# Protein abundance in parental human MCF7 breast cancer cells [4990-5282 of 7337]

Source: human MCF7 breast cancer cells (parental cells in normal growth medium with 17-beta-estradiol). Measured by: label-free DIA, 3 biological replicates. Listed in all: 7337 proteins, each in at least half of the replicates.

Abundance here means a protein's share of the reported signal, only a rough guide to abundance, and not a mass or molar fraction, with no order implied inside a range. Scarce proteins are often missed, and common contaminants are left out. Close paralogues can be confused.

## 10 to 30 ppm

| gene | name |
| --- | --- |
| ANKRD16 | Ankyrin repeat domain-containing protein 16 |
| ANXA9 | Annexin A9 |
| ARFGAP3 | ADP-ribosylation factor GTPase-activating protein 3 |
| ASAP2 | Arf-GAP with SH3 domain, ANK repeat and PH domain-containing protein 2 |
| BCL2L1 | Bcl-2-like protein 1 |
| BCL2L11 | Bcl-2-like protein 11 |
| BORCS6 | BLOC-1-related complex subunit 6 |
| BORCS7 | BLOC-1-related complex subunit 7 |
| C1orf198 | Uncharacterized protein C1orf198 |
| C2orf69 | Mitochondrial protein C2orf69 |
| C6orf47 | Uncharacterized protein C6orf47 |
| CAAP1 | Caspase activity and apoptosis inhibitor 1 |
| CALD1 | Caldesmon |
| CAMLG | Guided entry of tail-anchored proteins factor CAMLG |
| CARNMT1 | Carnosine N-methyltransferase |
| CDC37L1 | Hsp90 co-chaperone Cdc37-like 1 |
| CDK11A | Cyclin-dependent kinase 11A |
| CENPH | Centromere protein H |
| CREBBP | CREB-binding protein |
| CRTC2 | CREB-regulated transcription coactivator 2 |
| CT83 | Kita-kyushu lung cancer antigen 1 |
| CYP20A1 | Cytochrome P450 20A1 |
| DHX32 | Putative pre-mRNA-splicing factor ATP-dependent RNA helicase DHX32 |
| DLG5 | Disks large homolog 5 |
| DNAJC12 | DnaJ homolog subfamily C member 12 |
| EEF1AKMT4 | EEF1A lysine methyltransferase 4 |
| EOGT | EGF domain-specific O-linked N-acetylglucosamine transferase |
| ERF | ETS domain-containing transcription factor ERF |
| FAM168A | Protein FAM168A |
| FASTKD5 | FAST kinase domain-containing protein 5, mitochondrial |
| FBXO2 | F-box only protein 2 |
| FBXO30 | F-box only protein 30 |
| FCHO2 | F-BAR domain only protein 2 |
| FEM1B | Protein fem-1 homolog B |
| FRA10AC1 | Protein FRA10AC1 |
| G6PC3 | Glucose-6-phosphatase 3 |
| GFER | FAD-linked sulfhydryl oxidase ALR |
| GMEB2 | Glucocorticoid modulatory element-binding protein 2 |
| GMNN | Geminin |
| HIP1 | Huntingtin-interacting protein 1 |
| HMGN4 | High mobility group nucleosome-binding domain-containing protein 4 |
| ICOSLG | ICOS ligand |
| IRF9 | Interferon regulatory factor 9 |
| KIFAP3 | Kinesin-associated protein 3 |
| LXN | Latexin |
| LYPD3 | Ly6/PLAUR domain-containing protein 3 |
| MAP4K3 | Mitogen-activated protein kinase kinase kinase kinase 3 |
| MED22 | Mediator of RNA polymerase II transcription subunit 22 |
| MSMO1 | Methylsterol monooxygenase 1 |
| MTFMT | Methionyl-tRNA formyltransferase, mitochondrial |
| MTMR12 | Myotubularin-related protein 12 |
| NDOR1 | NADPH-dependent diflavin oxidoreductase 1 |
| NF2 | Merlin |
| NFKB2 | Nuclear factor NF-kappa-B p100 subunit |
| PARP2 | Poly [ADP-ribose] polymerase 2 |
| PDE4DIP | Myomegalin |
| PINX1 | PIN2/TERF1-interacting telomerase inhibitor 1 |
| PNPLA6 | Patatin-like phospholipase domain-containing protein 6 |
| POLR1H | DNA-directed RNA polymerase I subunit RPA12 |
| PRSS8 | Prostasin |
| QSOX1 | Sulfhydryl oxidase 1 |
| RAB27A | Ras-related protein Rab-27A |
| RAB6B | Ras-related protein Rab-6B |
| RALGAPA1 | Ral GTPase-activating protein subunit alpha-1 |
| RAPH1 | Ras-associated and pleckstrin homology domains-containing protein 1 |
| RBM23 | Probable RNA-binding protein 23 |
| RECQL4 | ATP-dependent DNA helicase Q4 |
| RUSC1 | AP-4 complex accessory subunit RUSC1 |
| SCRN3 | Secernin-3 |
| SIAE | Sialate O-acetylesterase |
| SLC35E1 | Solute carrier family 35 member E1 |
| SMAD5 | Mothers against decapentaplegic homolog 5 |
| SMARCA2 | SWI/SNF-related matrix-associated actin-dependent regulator of chromatin subfamily A member 2 |
| SMG6 | Telomerase-binding protein EST1A |
| SOS1 | Son of sevenless homolog 1 |
| SS18 | Protein SSXT |
| STMN3 | Stathmin-3 |
| STXBP5 | Syntaxin-binding protein 5 |
| TAF5 | Transcription initiation factor TFIID subunit 5 |
| TAF8 | Transcription initiation factor TFIID subunit 8 |
| TAFAZZIN | Tafazzin |
| TAP1 | Antigen peptide transporter 1 |
| TECPR2 | Tectonin beta-propeller repeat-containing protein 2 |
| TGFBRAP1 | Transforming growth factor-beta receptor-associated protein 1 |
| TMEM120A | Transmembrane protein 120A |
| TMEM30A | Cell cycle control protein 50A |
| TMEM65 | Transmembrane protein 65 |
| TRUB2 | Pseudouridylate synthase TRUB2, mitochondrial |
| WDR91 | WD repeat-containing protein 91 |
| ZCCHC4 | rRNA N(6)-adenosine-methyltransferase ZCCHC4 |
| ZCRB1 | Zinc finger CCHC-type and RNA-binding motif-containing protein 1 |
| ZFAND6 | AN1-type zinc finger protein 6 |
| ZNF592 | Zinc finger protein 592 |
| ZNRF1 | E3 ubiquitin-protein ligase ZNRF1 |

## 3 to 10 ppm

| gene | protein |
| --- | --- |
| AGFG2 | Arf-GAP domain and FG repeat-containing protein 2 |
| AKTIP | AKT-interacting protein |
| ALKBH6 | Probable RNA/DNA demethylase ALKBH6 |
| ANKRD39 | Ankyrin repeat domain-containing protein 39 |
| ARHGEF17 | Rho guanine nucleotide exchange factor 17 |
| ARL2BP | ADP-ribosylation factor-like protein 2-binding protein |
| ATG12 | Ubiquitin-like protein ATG12 |
| ATG4A | Cysteine protease ATG4A |
| ATR | Serine/threonine-protein kinase ATR |
| BAD | Bcl2-associated agonist of cell death |
| BAG4 | BAG family molecular chaperone regulator 4 |
| BCL2L12 | Bcl-2-like protein 12 |
| BLOC1S3 | Biogenesis of lysosome-related organelles complex 1 subunit 3 |
| BLTP3B | Bridge-like lipid transfer protein family member 3B |
| BRD9 | Bromodomain-containing protein 9 |
| CAMK2D | Calcium/calmodulin-dependent protein kinase type II subunit delta |
| CASC3 | Protein CASC3 |
| CC2D1B | Coiled-coil and C2 domain-containing protein 1B |
| CCNL1 | Cyclin-L1 |
| CD99 | CD99 antigen |
| CDC42SE1 | CDC42 small effector protein 1 |
| CDCA3 | Cell division cycle-associated protein 3 |
| CDIPT | CDP-diacylglycerol--inositol 3-phosphatidyltransferase |
| CDK13 | Cyclin-dependent kinase 13 |
| CDS1 | Phosphatidate cytidylyltransferase 1 |
| CENPC | Centromere protein C |
| CFAP36 | Cilia- and flagella-associated protein 36 |
| CHST14 | Carbohydrate sulfotransferase 14 |
| CIZ1 | Cip1-interacting zinc finger protein |
| COPRS | Coordinator of PRMT5 and differentiation stimulator |
| COQ3 | Ubiquinone biosynthesis O-methyltransferase, mitochondrial |
| CTNNAL1 | Alpha-catulin |
| DAAM1 | Disheveled-associated activator of morphogenesis 1 |
| DCTN6 | Dynactin subunit 6 |
| DES | Desmin |
| DMAC2 | Distal membrane-arm assembly complex protein 2 |
| DNAAF2 | Protein kintoun |
| DNMT3B | DNA (cytosine-5)-methyltransferase 3B |
| DST | Dystonin |
| DSTYK | Dual serine/threonine and tyrosine protein kinase |
| DTX3L | E3 ubiquitin-protein ligase DTX3L |
| DUSP14 | Dual specificity protein phosphatase 14 |
| EGLN1 | Egl nine homolog 1 |
| ENO2 | Gamma-enolase |
| EPHB3 | Ephrin type-B receptor 3 |
| ERCC6 | DNA excision repair protein ERCC-6 |
| ESS2 | Splicing factor ESS-2 homolog |
| ETNK2 | Ethanolamine kinase 2 |
| FHL1 | Four and a half LIM domains protein 1 |
| FHL3 | Four and a half LIM domains protein 3 |
| GATB | Glutamyl-tRNA(Gln) amidotransferase subunit B, mitochondrial |
| GEN1 | Flap endonuclease GEN homolog 1 |
| GFRA1 | GDNF family receptor alpha-1 |
| GGA3 | ADP-ribosylation factor-binding protein GGA3 |
| GLRX2 | Glutaredoxin-2, mitochondrial |
| GLT8D1 | Glycosyltransferase 8 domain-containing protein 1 |
| GPATCH2 | G patch domain-containing protein 2 |
| GXYLT1 | Glucoside xylosyltransferase 1 |
| HAUS8 | HAUS augmin-like complex subunit 8 |
| HECTD4 | Probable E3 ubiquitin-protein ligase HECTD4 |
| HERC1 | Probable E3 ubiquitin-protein ligase HERC1 |
| HERC2 | E3 ubiquitin-protein ligase HERC2 |
| HIF1AN | Hypoxia-inducible factor 1-alpha inhibitor |
| IFT56 | Intraflagellar transport protein 56 |
| IGSF8 | Immunoglobulin superfamily member 8 |
| ILRUN | Protein ILRUN |
| ING3 | Inhibitor of growth protein 3 |
| INO80B | INO80 complex subunit B |
| ISG20L2 | Interferon-stimulated 20 kDa exonuclease-like 2 |
| ITFG1 | T-cell immunomodulatory protein |
| ITGB4 | Integrin beta-4 |
| JADE3 | Protein Jade-3 |
| KBTBD4 | Kelch repeat and BTB domain-containing protein 4 |
| KIAA1143 | Uncharacterized protein KIAA1143 |
| KIAA1217 | Sickle tail protein homolog |
| KIF21A | Kinesin-like protein KIF21A |
| KMT2D | Histone-lysine N-methyltransferase 2D |
| LDB1 | LIM domain-binding protein 1 |
| LIN54 | Protein lin-54 homolog |
| LIN9 | Protein lin-9 homolog |
| LRP10 | Low-density lipoprotein receptor-related protein 10 |
| LRRFIP2 | Leucine-rich repeat flightless-interacting protein 2 |
| LUZP2 | Leucine zipper protein 2 |
| MALSU1 | Mitochondrial assembly of ribosomal large subunit protein 1 |
| MAOA | Amine oxidase [flavin-containing] A |
| MAP1S | Microtubule-associated protein 1S |
| MCRIP2 | MAPK regulated corepressor interacting protein 2 |
| MEA1 | Male-enhanced antigen 1 |
| MED19 | Mediator of RNA polymerase II transcription subunit 19 |
| METTL15 | 12S rRNA N(4)-cytidine methyltransferase METTL15 |
| METTL9 | Protein-L-histidine N-pros-methyltransferase |
| MFSD10 | Major facilitator superfamily domain-containing protein 10 |
| MRM1 | rRNA methyltransferase 1, mitochondrial |
| MTO1 | 5-taurinomethyluridine-[tRNA] synthase subunit MTO1, mitochondrial |
| MTRR | Methionine synthase reductase |
| MYCBP2 | E3 ubiquitin-protein ligase MYCBP2 |
| MYO19 | Unconventional myosin-XIX |
| MYO1E | Unconventional myosin-Ie |
| MYORG | Myogenesis-regulating glycosidase |
| NDUFAF5 | Arginine-hydroxylase NDUFAF5, mitochondrial |
| NFKBIA | NF-kappa-B inhibitor alpha |
| NFKBIE | NF-kappa-B inhibitor epsilon |
| NMI | N-myc-interactor |
| NMT2 | Glycylpeptide N-tetradecanoyltransferase 2 |
| NRBF2 | Nuclear receptor-binding factor 2 |
| NSD2 | Histone-lysine N-methyltransferase NSD2 |
| NUBPL | Iron-sulfur cluster transfer protein NUBPL |
| OPLAH | 5-oxoprolinase |
| PALM | Paralemmin-1 |
| PALM3 | Paralemmin-3 |
| PARP4 | Protein mono-ADP-ribosyltransferase PARP4 |
| PARS2 | Probable proline--tRNA ligase, mitochondrial |
| PAXIP1 | PAX-interacting protein 1 |
| PBXIP1 | Pre-B-cell leukemia transcription factor-interacting protein 1 |
| PEX3 | Peroxisomal biogenesis factor 3 |
| PGGT1B | Geranylgeranyl transferase type-1 subunit beta |
| PHAF1 | Phagosome assembly factor 1 |
| PHF10 | PHD finger protein 10 |
| PICK1 | PRKCA-binding protein |
| PISD | Phosphatidylserine decarboxylase proenzyme, mitochondrial |
| PMS2 | Mismatch repair endonuclease PMS2 |
| PODXL2 | Podocalyxin-like protein 2 |
| POF1B | Protein POF1B |
| POLE2 | DNA polymerase epsilon subunit 2 |
| POM121 | Nuclear envelope pore membrane protein POM 121 |
| POM121C | Nuclear envelope pore membrane protein POM 121C |
| POU2F1 | POU domain, class 2, transcription factor 1 |
| PPP2CB | Serine/threonine-protein phosphatase 2A catalytic subunit beta isoform |
| PRELID3B | PRELI domain containing protein 3B |
| PSTPIP2 | Proline-serine-threonine phosphatase-interacting protein 2 |
| PTAR1 | Protein prenyltransferase alpha subunit repeat-containing protein 1 |
| PTP4A2 | Protein tyrosine phosphatase type IVA 2 |
| PXMP4 | Peroxisomal membrane protein 4 |
| RAB24 | Ras-related protein Rab-24 |
| RABGAP1L | Rab GTPase-activating protein 1-like |
| RAP1B | Ras-related protein Rap-1b |
| RBM4B | RNA-binding protein 4B |
| RBMX2 | RNA-binding motif protein, X-linked 2 |
| RNF220 | E3 ubiquitin-protein ligase RNF220 |
| RNF5 | E3 ubiquitin-protein ligase RNF5 |
| RP9 | Retinitis pigmentosa 9 protein |
| RRN3 | RNA polymerase I-specific transcription initiation factor RRN3 |
| RSBN1L | Lysine-specific demethylase RSBN1L |
| RUNDC1 | RUN domain-containing protein 1 |
| SGPP1 | Sphingosine-1-phosphate phosphatase 1 |
| SIRT2 | NAD-dependent protein deacetylase sirtuin-2 |
| SLC12A9 | Solute carrier family 12 member 9 |
| SLC25A20 | Mitochondrial carnitine/acylcarnitine carrier protein |
| SLC25A40 | Mitochondrial glutathione transporter SLC25A40 |
| SLC39A11 | Zinc transporter ZIP11 |
| SLC67A1 | Solute carrier family 67 member A1 |
| SLC7A2 | Cationic amino acid transporter 2 |
| SMAP1 | Stromal membrane-associated protein 1 |
| SNX15 | Sorting nexin-15 |
| SORL1 | Sortilin-related receptor |
| SPAG1 | Sperm-associated antigen 1 |
| SPATS2L | SPATS2-like protein |
| SPG11 | Spatacsin |
| ST8SIA4 | CMP-N-acetylneuraminate-poly-alpha-2,8-sialyltransferase |
| STAU2 | Double-stranded RNA-binding protein Staufen homolog 2 |
| STXBP4 | Syntaxin-binding protein 4 |
| SUMF1 | Formylglycine-generating enzyme |
| SYF2 | Pre-mRNA-splicing factor SYF2 |
| TAB2 | TGF-beta-activated kinase 1 and MAP3K7-binding protein 2 |
| TADA3 | Transcriptional adapter 3 |
| TAF4 | Transcription initiation factor TFIID subunit 4 |
| TAF9 | Transcription initiation factor TFIID subunit 9 |
| TAF9B | Transcription initiation factor TFIID subunit 9B |
| TBPL1 | TATA box-binding protein-like 1 |
| THAP4 | Peroxynitrite isomerase THAP4 |
| TIMM8A | Mitochondrial import inner membrane translocase subunit Tim8 A |
| TMEM184A | Transmembrane protein 184A |
| TMEM38B | Trimeric intracellular cation channel type B |
| TMEM9 | Proton-transporting V-type ATPase complex assembly regulator TMEM9 |
| TTC21B | Tetratricopeptide repeat protein 21B |
| TUBGCP4 | Gamma-tubulin complex component 4 |
| TXNDC15 | Thioredoxin domain-containing protein 15 |
| TYW5 | tRNA wybutosine-synthesizing protein 5 |
| UBAC2 | Ubiquitin-associated domain-containing protein 2 |
| UBXN6 | UBX domain-containing protein 6 |
| UNC93B1 | Protein unc-93 homolog B1 |
| URGCP | Up-regulator of cell proliferation |
| UXS1 | UDP-glucuronic acid decarboxylase 1 |
| VMA22 | Vacuolar ATPase assembly protein VMA22 |
| VPS37A | Vacuolar protein sorting-associated protein 37A |
| VRK2 | Serine/threonine-protein kinase VRK2 |
| VRK3 | Serine/threonine-protein kinase VRK3 |
| WDR47 | WD repeat-containing protein 47 |
| WDR48 | WD repeat-containing protein 48 |
| WDR54 | WD repeat-containing protein 54 |
| WDR59 | GATOR2 complex protein WDR59 |
| WWP2 | NEDD4-like E3 ubiquitin-protein ligase WWP2 |
| ZC3H8 | Zinc finger CCCH domain-containing protein 8 |
| ZDHHC17 | Palmitoyltransferase ZDHHC17 |
| ZNF281 | Zinc finger protein 281 |
| ZNF318 | Zinc finger protein 318 |
| ZNF362 | Zinc finger protein 362 |
| ZNF703 | Zinc finger protein 703 |
| ZNFX1 | NFX1-type zinc finger-containing protein 1 |